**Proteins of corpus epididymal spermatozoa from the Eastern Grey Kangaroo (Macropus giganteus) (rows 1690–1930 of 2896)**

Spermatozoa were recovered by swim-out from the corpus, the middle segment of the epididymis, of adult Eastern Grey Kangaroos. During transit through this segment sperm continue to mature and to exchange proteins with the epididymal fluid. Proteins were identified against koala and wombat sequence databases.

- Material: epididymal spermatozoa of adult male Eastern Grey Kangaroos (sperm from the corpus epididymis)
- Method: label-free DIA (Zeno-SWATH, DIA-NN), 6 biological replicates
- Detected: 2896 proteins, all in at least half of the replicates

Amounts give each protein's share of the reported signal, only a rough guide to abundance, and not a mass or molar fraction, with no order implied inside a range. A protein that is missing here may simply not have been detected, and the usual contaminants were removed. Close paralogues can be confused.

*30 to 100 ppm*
{"symbol": "A0A4X2JMW5", "protein": "E3 ubiquitin-protein ligase RNF170", "organism": "Vombatus ursinus"}
{"symbol": "A0A4X2JSH7", "protein": "non-specific serine/threonine protein kinase", "organism": "Vombatus ursinus"}
{"symbol": "A0A4X2K5U1", "protein": "Cyclic nucleotide-binding domain-containing protein", "organism": "Vombatus ursinus"}
{"symbol": "A0A4X2KJR9", "protein": "Calcium-binding tyrosine phosphorylation-regulated protein", "organism": "Vombatus ursinus"}
{"symbol": "ABHD14B", "protein": "Putative protein-lysine deacylase ABHD14B", "organism": "Phascolarctos cinereus"}
{"symbol": "ACACA", "protein": "Acetyl-CoA carboxylase 1", "organism": "Vombatus ursinus"}
{"symbol": "ACTRT2", "protein": "Actin related protein T2", "organism": "Vombatus ursinus"}
{"symbol": "ADD3", "protein": "Gamma-adducin isoform X2", "organism": "Phascolarctos cinereus"}
{"symbol": "ADGB", "protein": "Androglobin isoform X1", "organism": "Phascolarctos cinereus"}
{"symbol": "ADPGK", "protein": "ADP dependent glucokinase", "organism": "Vombatus ursinus"}
{"symbol": "ADPRHL2", "protein": "ADP-ribosylhydrolase ARH3", "organism": "Phascolarctos cinereus"}
{"symbol": "ADRM1", "protein": "Proteasomal ubiquitin receptor ADRM1", "organism": "Vombatus ursinus"}
{"symbol": "AFG1L", "protein": "AFG1-like ATPase", "organism": "Vombatus ursinus"}
{"symbol": "AK9", "protein": "Adenylate kinase 9 isoform X1", "organism": "Phascolarctos cinereus"}
{"symbol": "AMACR", "protein": "Alpha-methylacyl-CoA racemase isoform X2", "organism": "Phascolarctos cinereus"}
{"symbol": "AMT", "protein": "Aminomethyltransferase", "organism": "Vombatus ursinus"}
{"symbol": "ANTKMT", "protein": "Adenine nucleotide translocase lysine methyltransferase", "organism": "Vombatus ursinus"}
{"symbol": "AOX1", "protein": "aldehyde oxidase", "organism": "Phascolarctos cinereus"}
{"symbol": "APRT", "protein": "Adenine phosphoribosyltransferase", "organism": "Vombatus ursinus"}
{"symbol": "ARG2", "protein": "Arginase", "organism": "Vombatus ursinus"}
{"symbol": "ARHGAP18", "protein": "Rho GTPase-activating protein 18", "organism": "Vombatus ursinus"}
{"symbol": "ARIH1", "protein": "E3 ubiquitin-protein ligase ARIH1", "organism": "Vombatus ursinus"}
{"symbol": "ARL15", "protein": "ADP-ribosylation factor-like protein 15", "organism": "Vombatus ursinus"}
{"symbol": "ARL2", "protein": "ADP-ribosylation factor-like protein 2", "organism": "Vombatus ursinus"}
{"symbol": "ARL6", "protein": "ADP-ribosylation factor-like protein 6", "organism": "Phascolarctos cinereus"}
{"symbol": "ASAP2", "protein": "Arf-GAP with SH3 domain, ANK repeat and PH domain-containing protein 2 isoform X1", "organism": "Phascolarctos cinereus"}
{"symbol": "ASL", "protein": "Argininosuccinate lyase", "organism": "Vombatus ursinus"}
{"symbol": "ATOX1", "protein": "Copper transport protein ATOX1", "organism": "Phascolarctos cinereus"}
{"symbol": "ATP1B1", "protein": "Sodium/potassium-transporting ATPase subunit beta", "organism": "Phascolarctos cinereus"}
{"symbol": "ATXN3", "protein": "ubiquitinyl hydrolase 1", "organism": "Vombatus ursinus"}
{"symbol": "BAIAP2", "protein": "BAR/IMD domain-containing adapter protein 2", "organism": "Vombatus ursinus"}
{"symbol": "BANF2", "protein": "Barrier-to-autointegration factor-like protein", "organism": "Vombatus ursinus"}
{"symbol": "BCAP29", "protein": "B-cell receptor-associated protein", "organism": "Phascolarctos cinereus"}
{"symbol": "BDH2", "protein": "Dehydrogenase/reductase SDR family member 6", "organism": "Vombatus ursinus"}
{"symbol": "CA8", "protein": "Carbonic anhydrase-related protein", "organism": "Phascolarctos cinereus"}
{"symbol": "CCDC39", "protein": "Coiled-coil domain-containing protein 39", "organism": "Vombatus ursinus"}
{"symbol": "CCDC65", "protein": "Dynein regulatory complex subunit 2", "organism": "Vombatus ursinus"}
{"symbol": "CD34", "protein": "Hematopoietic progenitor cell antigen CD34 isoform X1", "organism": "Phascolarctos cinereus"}
{"symbol": "CDK5", "protein": "Cyclin-dependent kinase 5", "organism": "Vombatus ursinus"}
{"symbol": "CERT1", "protein": "Ceramide transfer protein", "organism": "Vombatus ursinus"}
{"symbol": "CFAP206", "protein": "Cilia- and flagella-associated protein 206", "organism": "Phascolarctos cinereus"}
{"symbol": "CFAP44", "protein": "Cilia- and flagella-associated protein 44", "organism": "Vombatus ursinus"}
{"symbol": "CFAP96", "protein": "Cilia-and flagella-associated protein 96", "organism": "Vombatus ursinus"}
{"symbol": "CHMP2A", "protein": "Charged multivesicular body protein 2A", "organism": "Vombatus ursinus"}
{"symbol": "CHMP4B", "protein": "Charged multivesicular body protein 4B", "organism": "Vombatus ursinus"}
{"symbol": "CLCC1", "protein": "Chloride channel CLIC-like protein 1", "organism": "Phascolarctos cinereus"}
{"symbol": "CLINT1", "protein": "Clathrin interactor 1", "organism": "Vombatus ursinus"}
{"symbol": "CLMN", "protein": "Calmin", "organism": "Vombatus ursinus"}
{"symbol": "CLTB", "protein": "Clathrin light chain", "organism": "Vombatus ursinus"}
{"symbol": "CNN3", "protein": "Calponin", "organism": "Vombatus ursinus"}
{"symbol": "COL14A1", "protein": "Collagen alpha-1(XIV) chain", "organism": "Vombatus ursinus"}
{"symbol": "COPS3", "protein": "COP9 signalosome complex subunit 3", "organism": "Vombatus ursinus"}
{"symbol": "COPS7A", "protein": "COP9 signalosome subunit 7A", "organism": "Vombatus ursinus"}
{"symbol": "CORO1A", "protein": "Coronin", "organism": "Vombatus ursinus"}
{"symbol": "COX6B1", "protein": "Cytochrome c oxidase subunit", "organism": "Vombatus ursinus"}
{"symbol": "CPNE1", "protein": "Copine-1", "organism": "Vombatus ursinus"}
{"symbol": "CSNK1G2", "protein": "non-specific serine/threonine protein kinase", "organism": "Phascolarctos cinereus"}
{"symbol": "CTSA", "protein": "Carboxypeptidase", "organism": "Vombatus ursinus"}
{"symbol": "CTSZ", "protein": "Cathepsin Z", "organism": "Vombatus ursinus"}
{"symbol": "CUL4B", "protein": "Cullin-4B", "organism": "Vombatus ursinus"}
{"symbol": "CUNH1orf123", "protein": "CXXC motif containing zinc binding protein", "organism": "Phascolarctos cinereus"}
{"symbol": "CYB5R3", "protein": "NADH-cytochrome b5 reductase", "organism": "Vombatus ursinus"}
{"symbol": "CYFIP1", "protein": "Cytoplasmic FMR1-interacting protein", "organism": "Vombatus ursinus"}
{"symbol": "D2HGDH", "protein": "D-2-hydroxyglutarate dehydrogenase, mitochondrial", "organism": "Vombatus ursinus"}
{"symbol": "DAB2", "protein": "Disabled homolog 2 isoform X1", "organism": "Phascolarctos cinereus"}
{"symbol": "DCAKD", "protein": "Dephospho-CoA kinase domain-containing protein", "organism": "Phascolarctos cinereus"}
{"symbol": "DCTN3", "protein": "Dynactin subunit 3", "organism": "Vombatus ursinus"}
{"symbol": "DDAH2", "protein": "DDAH family member 2, ADMA-independent", "organism": "Vombatus ursinus"}
{"symbol": "DES", "protein": "Desmin", "organism": "Phascolarctos cinereus"}
{"symbol": "DHRS11", "protein": "Dehydrogenase/reductase SDR family member 11", "organism": "Phascolarctos cinereus"}
{"symbol": "DIABLO", "protein": "Diablo IAP-binding mitochondrial protein", "organism": "Vombatus ursinus"}
{"symbol": "DNAH10", "protein": "Dynein axonemal heavy chain 10", "organism": "Vombatus ursinus"}
{"symbol": "DNAJC13", "protein": "DnaJ homolog subfamily C member 13 isoform X2", "organism": "Phascolarctos cinereus"}
{"symbol": "DNAJC13", "protein": "DnaJ heat shock protein family (Hsp40) member C13", "organism": "Vombatus ursinus"}
{"symbol": "DNAJC5", "protein": "DnaJ homolog subfamily C member 5", "organism": "Vombatus ursinus"}
{"symbol": "DUSP3", "protein": "Dual specificity protein phosphatase", "organism": "Phascolarctos cinereus"}
{"symbol": "DYNC1I2", "protein": "Cytoplasmic dynein 1 intermediate chain 2", "organism": "Vombatus ursinus"}
{"symbol": "DYNC1LI1", "protein": "Dynein light intermediate chain", "organism": "Phascolarctos cinereus"}
{"symbol": "ECI2", "protein": "Enoyl-CoA delta isomerase 2, mitochondrial", "organism": "Phascolarctos cinereus"}
{"symbol": "EIF2S2", "protein": "Eukaryotic translation initiation factor 2 subunit 2", "organism": "Vombatus ursinus"}
{"symbol": "EIF3J", "protein": "Eukaryotic translation initiation factor 3 subunit J", "organism": "Phascolarctos cinereus"}
{"symbol": "ELAVL1", "protein": "ELAV-like protein", "organism": "Vombatus ursinus"}
{"symbol": "ENPP5", "protein": "Ectonucleotide pyrophosphatase/phosphodiesterase family member 5", "organism": "Phascolarctos cinereus"}
{"symbol": "EPB42", "protein": "Protein 4.2", "organism": "Vombatus ursinus"}
{"symbol": "ESRP1", "protein": "Epithelial splicing regulatory protein 1", "organism": "Vombatus ursinus"}
{"symbol": "EWSR1", "protein": "RNA-binding protein EWS", "organism": "Vombatus ursinus"}
{"symbol": "FAHD2A", "protein": "Fumarylacetoacetate hydrolase domain containing 2A", "organism": "Vombatus ursinus"}
{"symbol": "FDXR", "protein": "NADPH:adrenodoxin oxidoreductase, mitochondrial", "organism": "Phascolarctos cinereus"}
{"symbol": "FKBP14", "protein": "peptidylprolyl isomerase", "organism": "Phascolarctos cinereus"}
{"symbol": "FNTB", "protein": "Protein farnesyltransferase subunit beta", "organism": "Vombatus ursinus"}
{"symbol": "GBE1", "protein": "1,4-alpha-glucan-branching enzyme", "organism": "Phascolarctos cinereus"}
{"symbol": "GDAP1", "protein": "Ganglioside-induced differentiation-associated protein 1", "organism": "Phascolarctos cinereus"}
{"symbol": "GGACT", "protein": "Gamma-glutamylaminecyclotransferase", "organism": "Phascolarctos cinereus"}
{"symbol": "GLDC", "protein": "Glycine cleavage system P protein", "organism": "Phascolarctos cinereus"}
{"symbol": "GLS2", "protein": "glutaminase", "organism": "Vombatus ursinus"}
{"symbol": "GMDS", "protein": "GDP-mannose 4,6 dehydratase", "organism": "Vombatus ursinus"}
{"symbol": "GMPR", "protein": "GMP reductase", "organism": "Vombatus ursinus"}
{"symbol": "GOT1", "protein": "Aspartate aminotransferase", "organism": "Vombatus ursinus"}
{"symbol": "GPD2", "protein": "Glycerol-3-phosphate dehydrogenase", "organism": "Phascolarctos cinereus"}
{"symbol": "GPS1", "protein": "COP9 signalosome complex subunit 1", "organism": "Vombatus ursinus"}
{"symbol": "GRHPR", "protein": "Glyoxylate reductase/hydroxypyruvate reductase", "organism": "Phascolarctos cinereus"}
{"symbol": "HDAC1", "protein": "Histone deacetylase 1", "organism": "Vombatus ursinus"}
{"symbol": "HERC4", "protein": "Probable E3 ubiquitin-protein ligase HERC4", "organism": "Vombatus ursinus"}
{"symbol": "HNRNPUL1", "protein": "Heteroous nuclear ribonucleoprotein U like 1", "organism": "Vombatus ursinus"}
{"symbol": "HSD17B4", "protein": "Peroxisomal multifunctional enzyme type 2", "organism": "Phascolarctos cinereus"}
{"symbol": "HSD17B8", "protein": "(3R)-3-hydroxyacyl-CoA dehydrogenase", "organism": "Vombatus ursinus"}
{"symbol": "HSPB1", "protein": "Heat shock protein beta-1", "organism": "Vombatus ursinus"}
{"symbol": "IER3IP1", "protein": "Immediate early response 3-interacting protein 1", "organism": "Vombatus ursinus"}
{"symbol": "IGF2R", "protein": "Cation-independent mannose-6-phosphate receptor", "organism": "Phascolarctos cinereus"}
{"symbol": "ILF2", "protein": "Interleukin enhancer-binding factor 2", "organism": "Phascolarctos cinereus"}
{"symbol": "IQCG", "protein": "Dynein regulatory complex protein 9", "organism": "Vombatus ursinus"}
{"symbol": "ITM2A", "protein": "Integral membrane protein 2", "organism": "Vombatus ursinus"}
{"symbol": "KCTD12", "protein": "Potassium channel tetramerization domain containing 12", "organism": "Vombatus ursinus"}
{"symbol": "KHDRBS1", "protein": "KH domain-containing, RNA-binding, signal transduction-associated protein 1", "organism": "Vombatus ursinus"}
{"symbol": "KIF5B", "protein": "Kinesin-like protein", "organism": "Vombatus ursinus"}
{"symbol": "KIF9", "protein": "Kinesin-like protein", "organism": "Phascolarctos cinereus"}
{"symbol": "KPNA3", "protein": "Importin subunit alpha", "organism": "Vombatus ursinus"}
{"symbol": "KPNA4", "protein": "Importin subunit alpha", "organism": "Vombatus ursinus"}
{"symbol": "KTN1", "protein": "Kinectin isoform X1", "organism": "Phascolarctos cinereus"}
{"symbol": "LANCL1", "protein": "Glutathione S-transferase LANCL1", "organism": "Vombatus ursinus"}
{"symbol": "LMBRD2", "protein": "LMBR1 domain-containing protein 2 isoform X1", "organism": "Phascolarctos cinereus"}
{"symbol": "LOC110196025", "protein": "Probable C-mannosyltransferase DPY19L1 isoform X1", "organism": "Phascolarctos cinereus"}
{"symbol": "LOC110200363", "protein": "5'-nucleotidase domain-containing protein 2-like", "organism": "Phascolarctos cinereus"}
{"symbol": "LOC110200709", "protein": "Membrane-spanning 4-domains subfamily A member 14-like", "organism": "Phascolarctos cinereus"}
{"symbol": "LOC110200806", "protein": "LOW QUALITY PROTEIN: ATPase family AAA domain-containing protein 3-like", "organism": "Phascolarctos cinereus"}
{"symbol": "LOC110202369", "protein": "Serine/threonine-protein phosphatase", "organism": "Phascolarctos cinereus"}
{"symbol": "LOC110210450", "protein": "Carboxylic ester hydrolase", "organism": "Phascolarctos cinereus"}
{"symbol": "LOC110211154", "protein": "Uncharacterized protein LOC110211154 isoform X1", "organism": "Phascolarctos cinereus"}
{"symbol": "LOC110216636", "protein": "Betaine--homocysteine S-methyltransferase 1", "organism": "Phascolarctos cinereus"}
{"symbol": "LOC110218598", "protein": "Cytochrome P450", "organism": "Phascolarctos cinereus"}
{"symbol": "LOC110220929", "protein": "SLC35A4 upstream open reading frame protein", "organism": "Phascolarctos cinereus"}
{"symbol": "LOC114027008", "protein": "SCAN box domain-containing protein", "organism": "Vombatus ursinus"}
{"symbol": "LOC114028504", "protein": "ER membrane protein complex subunit 1", "organism": "Vombatus ursinus"}
{"symbol": "LOC114031413", "protein": "Peptide chain release factor 1-like, mitochondrial", "organism": "Vombatus ursinus"}
{"symbol": "LOC114031700", "protein": "Tetratricopeptide repeat domain 39C", "organism": "Vombatus ursinus"}
{"symbol": "LOC114040494", "protein": "Spermatogenesis-associated protein 20", "organism": "Vombatus ursinus"}
{"symbol": "LOC114046987", "protein": "Prostaglandin G/H synthase 1", "organism": "Vombatus ursinus"}
{"symbol": "LOC114049397", "protein": "Transport and Golgi organization protein 1 homolog", "organism": "Vombatus ursinus"}
{"symbol": "LOC114050105", "protein": "Signal recognition particle 9 kDa protein", "organism": "Vombatus ursinus"}
{"symbol": "LRGUK", "protein": "Leucine-rich repeat and guanylate kinase domain-containing protein", "organism": "Phascolarctos cinereus"}
{"symbol": "LRRC28", "protein": "Leucine-rich repeat-containing protein 28 isoform X1", "organism": "Phascolarctos cinereus"}
{"symbol": "LRRC47", "protein": "B3/B4 tRNA-binding domain-containing protein", "organism": "Vombatus ursinus"}
{"symbol": "LYN", "protein": "Tyrosine-protein kinase", "organism": "Phascolarctos cinereus"}
{"symbol": "MAP2K2", "protein": "Dual specificity mitogen-activated protein kinase kinase 2", "organism": "Vombatus ursinus"}
{"symbol": "MAP4", "protein": "Microtubule-associated protein", "organism": "Vombatus ursinus"}
{"symbol": "MAP4", "protein": "Microtubule-associated protein", "organism": "Phascolarctos cinereus"}
{"symbol": "MAPK9", "protein": "Stress-activated protein kinase JNK", "organism": "Vombatus ursinus"}
{"symbol": "MBOAT7", "protein": "Leukocyte receptor cluster member 4", "organism": "Vombatus ursinus"}
{"symbol": "MCCC1", "protein": "Methylcrotonoyl-CoA carboxylase subunit alpha, mitochondrial", "organism": "Phascolarctos cinereus"}
{"symbol": "MIA2", "protein": "Melanoma inhibitory activity protein 2", "organism": "Phascolarctos cinereus"}
{"symbol": "MLYCD", "protein": "Malonyl-CoA decarboxylase, mitochondrial", "organism": "Phascolarctos cinereus"}
{"symbol": "MYDGF", "protein": "Myeloid derived growth factor", "organism": "Vombatus ursinus"}
{"symbol": "MYH14", "protein": "Myosin-14", "organism": "Phascolarctos cinereus"}
{"symbol": "MYH9", "protein": "Myosin-9", "organism": "Phascolarctos cinereus"}
{"symbol": "NAGA", "protein": "Alpha-galactosidase", "organism": "Vombatus ursinus"}
{"symbol": "NCK1", "protein": "Cytoplasmic protein", "organism": "Vombatus ursinus"}
{"symbol": "NDUFB11", "protein": "NADH dehydrogenase [ubiquinone] 1 beta subcomplex subunit 11, mitochondrial", "organism": "Vombatus ursinus"}
{"symbol": "NMRAL1", "protein": "NmrA-like family domain-containing protein 1", "organism": "Vombatus ursinus"}
{"symbol": "NOP58", "protein": "Nucleolar protein 58", "organism": "Phascolarctos cinereus"}
{"symbol": "NUDT21", "protein": "Cleavage and polyadenylation specificity factor subunit 5", "organism": "Phascolarctos cinereus"}
{"symbol": "NUDT5", "protein": "ADP-sugar pyrophosphatase", "organism": "Vombatus ursinus"}
{"symbol": "NUMA1", "protein": "Nuclear mitotic apparatus protein 1", "organism": "Vombatus ursinus"}
{"symbol": "NUP210", "protein": "Nucleoporin 210", "organism": "Vombatus ursinus"}
{"symbol": "OAT", "protein": "Ornithine aminotransferase", "organism": "Vombatus ursinus"}
{"symbol": "PAAF1", "protein": "Proteasomal ATPase-associated factor 1", "organism": "Vombatus ursinus"}
{"symbol": "PAM16", "protein": "Mitochondria-associated granulocyte macrophage CSF-signaling molecule", "organism": "Phascolarctos cinereus"}
{"symbol": "PAOX", "protein": "Polyamine oxidase", "organism": "Vombatus ursinus"}
{"symbol": "PARL", "protein": "Presenilin-associated rhomboid-like protein, mitochondrial", "organism": "Phascolarctos cinereus"}
{"symbol": "PDCD10", "protein": "Programmed cell death protein 10", "organism": "Vombatus ursinus"}
{"symbol": "PDXK", "protein": "Pyridoxal kinase", "organism": "Phascolarctos cinereus"}
{"symbol": "PEBP4", "protein": "Phosphatidylethanolamine binding protein 4", "organism": "Vombatus ursinus"}
{"symbol": "PEX14", "protein": "Peroxisomal membrane protein PEX14", "organism": "Vombatus ursinus"}
{"symbol": "PFDN5", "protein": "Prefoldin subunit 5", "organism": "Vombatus ursinus"}
{"symbol": "PFN2", "protein": "Profilin", "organism": "Phascolarctos cinereus"}
{"symbol": "PGAM5", "protein": "Serine/threonine-protein phosphatase PGAM5, mitochondrial", "organism": "Vombatus ursinus"}
{"symbol": "PICK1", "protein": "PRKCA-binding protein", "organism": "Vombatus ursinus"}
{"symbol": "PLA2G6", "protein": "85/88 kDa calcium-independent phospholipase A2", "organism": "Phascolarctos cinereus"}
{"symbol": "POGLUT1", "protein": "Protein O-glucosyltransferase 1 isoform X1", "organism": "Phascolarctos cinereus"}
{"symbol": "PPIL6", "protein": "Probable inactive peptidyl-prolyl cis-trans isomerase-like 6", "organism": "Vombatus ursinus"}
{"symbol": "PPL", "protein": "Periplakin", "organism": "Phascolarctos cinereus"}
{"symbol": "PPP2R1B", "protein": "Protein phosphatase 2 scaffold subunit Abeta", "organism": "Vombatus ursinus"}
{"symbol": "PPP2R2A", "protein": "Serine/threonine-protein phosphatase 2A 55 kDa regulatory subunit B", "organism": "Phascolarctos cinereus"}
{"symbol": "PPP3CA", "protein": "Serine/threonine-protein phosphatase", "organism": "Vombatus ursinus"}
{"symbol": "PRPF8", "protein": "Pre-mRNA-processing-splicing factor 8", "organism": "Vombatus ursinus"}
{"symbol": "PSME4", "protein": "Proteasome activator complex subunit 4", "organism": "Phascolarctos cinereus"}
{"symbol": "PSPC1", "protein": "Paraspeckle component 1", "organism": "Vombatus ursinus"}
{"symbol": "RAB21", "protein": "Ras-related protein Rab-21", "organism": "Vombatus ursinus"}
{"symbol": "RAP2C", "protein": "Ras-related protein Rap-2", "organism": "Vombatus ursinus"}
{"symbol": "RARS1", "protein": "Arginine--tRNA ligase, cytoplasmic", "organism": "Vombatus ursinus"}
{"symbol": "RBKS", "protein": "Ribokinase", "organism": "Vombatus ursinus"}
{"symbol": "REXO2", "protein": "Oligoribonuclease, mitochondrial", "organism": "Vombatus ursinus"}
{"symbol": "RNPS1", "protein": "RNA-binding protein with serine-rich domain 1", "organism": "Vombatus ursinus"}
{"symbol": "RPL37A", "protein": "Large ribosomal subunit protein eL43", "organism": "Vombatus ursinus"}
{"symbol": "RPS10", "protein": "40S ribosomal protein S10", "organism": "Phascolarctos cinereus"}
{"symbol": "SAAL1", "protein": "Protein SAAL1", "organism": "Phascolarctos cinereus"}
{"symbol": "SAMD15", "protein": "Sterile alpha motif domain-containing protein 15", "organism": "Phascolarctos cinereus"}
{"symbol": "SARAF", "protein": "Store-operated calcium entry-associated regulatory factor", "organism": "Phascolarctos cinereus"}
{"symbol": "SART3", "protein": "Spliceosome associated factor 3, U4/U6 recycling protein", "organism": "Phascolarctos cinereus"}
{"symbol": "SCFD1", "protein": "Sec1 family domain-containing protein 1", "organism": "Vombatus ursinus"}
{"symbol": "SCIN", "protein": "Macrophage-capping protein", "organism": "Phascolarctos cinereus"}
{"symbol": "SEC11A", "protein": "Signal peptidase complex catalytic subunit SEC11", "organism": "Vombatus ursinus"}
{"symbol": "SEC13", "protein": "Protein SEC13 homolog", "organism": "Phascolarctos cinereus"}
{"symbol": "SEC24C", "protein": "SEC24 homolog C, COPII coat complex component", "organism": "Vombatus ursinus"}
{"symbol": "SF3B1", "protein": "Splicing factor 3B subunit 1", "organism": "Vombatus ursinus"}
{"symbol": "SIL1", "protein": "Nucleotide exchange factor SIL1", "organism": "Phascolarctos cinereus"}
{"symbol": "SIRT2", "protein": "NAD-dependent protein deacetylase", "organism": "Vombatus ursinus"}
{"symbol": "SNRNP70", "protein": "U1 small nuclear ribonucleoprotein 70 kDa", "organism": "Phascolarctos cinereus"}
{"symbol": "SNRPD3", "protein": "Small nuclear ribonucleoprotein Sm D3", "organism": "Vombatus ursinus"}
{"symbol": "SNRPE", "protein": "Small nuclear ribonucleoprotein E", "organism": "Phascolarctos cinereus"}
{"symbol": "SNX1", "protein": "Sorting nexin-1", "organism": "Vombatus ursinus"}
{"symbol": "SRP68", "protein": "Signal recognition particle subunit SRP68", "organism": "Vombatus ursinus"}
{"symbol": "SRSF7", "protein": "Serine/arginine-rich splicing factor 7", "organism": "Phascolarctos cinereus"}
{"symbol": "STIM1", "protein": "Stromal interaction molecule 1 isoform X3", "organism": "Phascolarctos cinereus"}
{"symbol": "STK24", "protein": "Serine/threonine-protein kinase 24", "organism": "Vombatus ursinus"}
{"symbol": "STRAP", "protein": "Serine-threonine kinase receptor-associated protein", "organism": "Vombatus ursinus"}
{"symbol": "STT3B", "protein": "Dolichyl-diphosphooligosaccharide--protein glycosyltransferase subunit STT3B", "organism": "Phascolarctos cinereus"}
{"symbol": "SUPT16H", "protein": "FACT complex subunit", "organism": "Vombatus ursinus"}
{"symbol": "TBC1D24", "protein": "TBC1 domain family member 24", "organism": "Phascolarctos cinereus"}
{"symbol": "TBCD", "protein": "Tubulin-specific chaperone D", "organism": "Phascolarctos cinereus"}
{"symbol": "THEGL", "protein": "Testicular haploid expressed gene protein-like isoform X1", "organism": "Phascolarctos cinereus"}
{"symbol": "TIPRL", "protein": "TIP41-like protein", "organism": "Vombatus ursinus"}
{"symbol": "TMEM11", "protein": "Transmembrane protein 11", "organism": "Vombatus ursinus"}
{"symbol": "TMEM53", "protein": "Transmembrane protein 53", "organism": "Vombatus ursinus"}
{"symbol": "TMPO", "protein": "LOW QUALITY PROTEIN: thymopoietin", "organism": "Phascolarctos cinereus"}
{"symbol": "TNPO1", "protein": "Transportin-1", "organism": "Vombatus ursinus"}
{"symbol": "TOMM5", "protein": "Mitochondrial import receptor subunit TOM5 homolog", "organism": "Phascolarctos cinereus"}
{"symbol": "UAP1L1", "protein": "UDP-N-acetylglucosamine pyrophosphorylase 1 like 1", "organism": "Vombatus ursinus"}
{"symbol": "UBA3", "protein": "NEDD8-activating enzyme E1 catalytic subunit", "organism": "Phascolarctos cinereus"}
{"symbol": "UBAC1", "protein": "Ubiquitin-associated domain-containing protein 1", "organism": "Vombatus ursinus"}
{"symbol": "UBE4A", "protein": "Ubiquitin conjugation factor E4", "organism": "Vombatus ursinus"}
{"symbol": "UBLCP1", "protein": "Ubiquitin-like domain-containing CTD phosphatase 1", "organism": "Vombatus ursinus"}
{"symbol": "UBR5", "protein": "E3 ubiquitin-protein ligase UBR5", "organism": "Vombatus ursinus"}
{"symbol": "UBXN6", "protein": "UBX domain-containing protein 6", "organism": "Vombatus ursinus"}
{"symbol": "VPS25", "protein": "Vacuolar protein-sorting-associated protein 25", "organism": "Vombatus ursinus"}
{"symbol": "VPS4A", "protein": "vesicle-fusing ATPase", "organism": "Vombatus ursinus"}
{"symbol": "WDR78", "protein": "Dynein axonemal intermediate chain 4", "organism": "Phascolarctos cinereus"}
{"symbol": "XRN2", "protein": "5'-3' exoribonuclease", "organism": "Phascolarctos cinereus"}
{"symbol": "XYLB", "protein": "Xylulose kinase", "organism": "Phascolarctos cinereus"}
{"symbol": "YBX1", "protein": "Nuclease-sensitive element-binding protein 1 isoform X1", "organism": "Phascolarctos cinereus"}
{"symbol": "YOD1", "protein": "Ubiquitin thioesterase OTU", "organism": "Vombatus ursinus"}
{"symbol": "ZMPSTE24", "protein": "CAAX prenyl protease", "organism": "Vombatus ursinus"}